apoc1 (Apolipoprotein C-I), Danio rerio

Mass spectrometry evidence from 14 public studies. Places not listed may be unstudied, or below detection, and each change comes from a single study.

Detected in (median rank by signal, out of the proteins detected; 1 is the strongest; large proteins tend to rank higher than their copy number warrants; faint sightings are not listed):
embryo — no. 32 of 1000 (2 studies, 32 to 33)
telencephalon — no. 13 of 130 (1 study)
atrium — no. 120 of 5300 (1 study)
eye — no. 98 of 1700 (2 studies, 79 to 120)
heart — no. 83 of 1200 (1 study)
liver — no. 240 of 5200 (1 study)
ventricle — no. 300 of 5000 (1 study)
heart atrium — no. 180 of 830 (1 study)
endothelial cells — no. 500 of 2000 (1 study)
sperm — no. 840 of 4700 (1 study)
gastrointestinal tract — no. 630 of 1700 (1 study)
testis — no. 620 of 1100 (1 study)

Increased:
ttnaΔ9/Δ9 vs wild type, in atria of adult zebrafish hearts: 2.2x (n=3)

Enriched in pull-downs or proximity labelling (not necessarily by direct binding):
AHA-labeled (4 mM, 48 h) vs unlabeled control, in BONCAT (DBCO-agarose click) pull-downs from whole zebrafish larvae: 15x (n=3)
AHA-labeled (12 h, day) vs unlabeled control, in BONCAT (DBCO-agarose click) pull-downs from whole zebrafish larvae: 7.6x (n=3)
AHA-labeled (12 h, night) vs unlabeled control, in BONCAT (DBCO-agarose click) pull-downs from whole zebrafish larvae: 14x (n=3)